Title: Formin-1 (FMN1), Homo sapiens

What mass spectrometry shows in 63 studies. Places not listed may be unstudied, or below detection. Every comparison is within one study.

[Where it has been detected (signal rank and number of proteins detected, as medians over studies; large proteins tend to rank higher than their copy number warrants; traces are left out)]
K029A cells	#98 of 6600 (1 study)
exocrine pancreas parenchyma	#600 of 5900 (1 study)
CHP-212 cells	#650 of 1900 (1 study)
WM239A cells	#1700 of 7200 (1 study)
OMM2.5 cells	#1300 of 3400 (1 study)
melanoma cells	#2300 of 7400 (1 study)
pancreatic stroma	#2000 of 5300 (1 study)
SK-N-SH cells (Homo sapiens with Severe acute respiratory syndrome coronavirus 2)	#2000 of 4600 (1 study)
hCMEC/D3 cells	#1700 of 3200 (1 study)
MelJuSo cells	#2600 of 6700 (1 study)
T47D cells	#2300 of 5300 (2 studies, 2200 to 2500)
colorectal cancer organoids	#2600 of 6200 (1 study)
SK-MEL-28 cells	#3500 of 11000 (1 study)
OMM2.3 cells	#1900 of 3300 (1 study)
UPMM2 cells	#2000 of 3000 (1 study)
SK-MEL-2 cells	#3200 of 6600 (1 study)
SK-N-BE(2) cells	#2900 of 5600 (1 study)
SK-N-BE(2) cells (Homo sapiens with Human alphaherpesvirus 3)	#3100 of 5600 (1 study)
MEL202 R625G-DEG cells	#3800 of 7900 (1 study)
colon organoids	#3600 of 6800 (1 study)
PSN1 cells	#4200 of 8900 (1 study)
LM2 cells	#3800 of 7400 (1 study)
KMS-34 cells	#3100 of 4700 (1 study)
BT-20 cells	#4100 of 8100 (1 study)
colon goblet cells	#3900 of 6800 (1 study)
LS1034 cells	#4500 of 7900 (1 study)
MCF7 and T47D cells	#4400 of 7400 (1 study)
SH-SY5Y cells	#4700 of 8400 (3 studies, 4000 to 4900)
HaCaT cells (Homo sapiens with Human alphaherpesvirus 1)	#4200 of 6600 (1 study)
MDA-MB-231 cells	#4400 of 7300 (4 studies, 3100 to 6100)
A549 cells	#4400 of 7000 (2 studies, 2400 to 6300)
prefrontal cortex	#4900 of 8500 (1 study)
HaCaT cells	#4300 of 6600 (1 study)
JJN-3 cells	#5000 of 8400 (1 study)
A375 cells	#5200 of 9000 (1 study)
NB1 cells	#4600 of 6700 (1 study)
fibroblasts (Homo sapiens with Murine respirovirus)	#4900 of 7300 (1 study)
iPSC-derived macrophages	#5500 of 9100 (1 study)
fibroblasts	#4900 of 7300 (1 study)
LPS141 cells	#5300 of 8200 (1 study)
articular chondrocytes	#5000 of 7200 (1 study)
MD55A3 cells	#5200 of 7700 (1 study)
1321N1 cells	#6200 of 11000 (1 study)
colorectal tumor	#6400 of 10000 (1 study)
Merkel cell carcinoma xenograft tumor (Homo sapiens with Mus musculus)	#6800 of 11000 (1 study)
HCT116 cells	#6300 of 9000 (1 study)
HEK293 cells	#7000 of 11000 (1 study)

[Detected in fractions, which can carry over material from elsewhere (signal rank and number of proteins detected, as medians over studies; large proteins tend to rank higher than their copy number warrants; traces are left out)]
metastatic melanoma tissue, extracellular vesicles	#470 of 6000 (1 study)
hippocampus, RIPA buffer extract	#1200 of 4200 (1 study)

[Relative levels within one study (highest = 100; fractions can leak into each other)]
skin cancer cell lines 100, thyroid cancer cells 56, stomach cancer cell lines 46, large intestine cancer cell lines 39, down to haematopoietic and lymphoid cancer cell lines 23
T47D cells 100, BT-20 cells 46, SUM149PT cells 45, MCF7 cells 36, down to CAL-51 cells 17
HCC1937 cells 100, MDA-MB-231 cells 98, MDA-MB-468 cells 51, HCC1599 cells 47, down to BT-549 cells 30
G-361 cells 100, SK-MEL-3 cells 41, SK-MEL-1 cells 40, SH-4 cells 30, down to RPMI-7951 cells 4
HPB-ALL cells 100, Kasumi-2 cells 83, CCRF-CEM cells 78, COG-LL-394h cells 52, down to COG-LL-356h cells 4
SK-MEL-2 cells 100, LPS141 cells 13, MCF7 cells 10, SK-MEL-147 cells 9, down to NCI-H1975 cells 4

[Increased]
angular gyrus of human brain, sarkosyl-insoluble fraction; Alzheimer's disease vs age-matched controls: 2.4x (n=44)
human HT-1080 fibrosarcoma cells; elesclomol with CuCl2 vs vehicle (DMSO): 2x (n=3)
human IMR90 lung fibroblasts; replicative senescence vs proliferative: 1.8x (n=4)
human IMR90 lung fibroblasts; replicative senescence vs proliferative, both treated with 8 uM Bortezomib for 4 h: 2x (n=4)
Mel-167 circulating melanoma tumor cell line with doxycycline-inducible CTTN shRNA; doxycycline-induced CTTN knockdown vs uninduced: 1.6x (n=3)
human MEL202 uveal melanoma cells with SF3B1 R625G mutation; talazoparib (50 nM, 48 h) vs DMSO: 1.6x (n=3)
human MEL202 R625G-DEG (SF3B1 revertant, degron knock-in) uveal melanoma cells; talazoparib (50 nM, 48 h) vs DMSO: 1.6x (n=2)
human NB1 neuroblastoma cells; ALKAL2 with lorlatinib vs ALKAL2 alone, 24 h: 1.7x (n=2)
human SW620 colorectal adenocarcinoma cells vs human SW480 colorectal adenocarcinoma cells; SW620 vs SW480 cells: 2x (n=3)

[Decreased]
human A375 melanoma cells; CR-1-31-B (10 nM, 36 h) vs DMSO: 1.6x (n=4)
BRAF-inhibitor-resistant human A375R melanoma cells selected with PLX4032 vs human A375 melanoma cells; BRAF-inhibitor-resistant A375R vs parental A375, both DMSO-treated: quantified only in A375 DMSO (n=4)
microdissected parenchymal regions of pancreas from pancreatic ductal adenocarcinoma patients; neoplastic parenchyma vs histologically healthy acinar parenchyma: 17x (n=9)
human HCC827 lung adenocarcinoma cells; gefitinib-resistant HCC827/GR vs parental HCC827: quantified only in HCC827 parental (n=3)
human K029A melanoma cells; chronic BRAF-inhibitor resistant vs parental, both DMSO-treated: 9.7x (n=3)
early-stage non-small cell lung cancer tumours; squamous cell carcinoma vs adenocarcinoma: 1.8x (n=32)
early-stage non-small cell lung cancer tumours; large cell carcinoma vs adenocarcinoma: 1.5x (n=22)
early-stage non-small cell lung cancer tumours; large cell neuroendocrine carcinoma vs adenocarcinoma: 1.7x (n=10)
human MCF7 breast cancer cells; long-term estrogen-deprived (LTED) vs parental, both serum-starved and unstimulated: 2.9x (n=3)
human MCF7 breast cancer cells; tamoxifen-resistant (TAMR) cells with 4-hydroxytamoxifen vs parental cells in normal medium: 3.6x (n=3)
human NCI-H1944 lung adenocarcinoma cells; IFN-γ (48 h) vs no IFN-γ, both with negative control siRNA: 1.4x (n=3)
human SH-SY5Y neuroblastoma cells; differentiation for 10 days vs undifferentiated, wild type: 2.5x (n=3)

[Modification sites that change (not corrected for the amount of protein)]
S842 phosphorylation (Q68DA7): human NCI-H358 lung cancer cells; MRTX1257 (24 h) vs DMSO: 1.4x lower (n=4)
S842 phosphorylation (Q68DA7): human OVCAR5 ovarian cancer cells; cisplatin for 24 h vs untreated, V5-CT45 cells: 2.4x lower (n=4)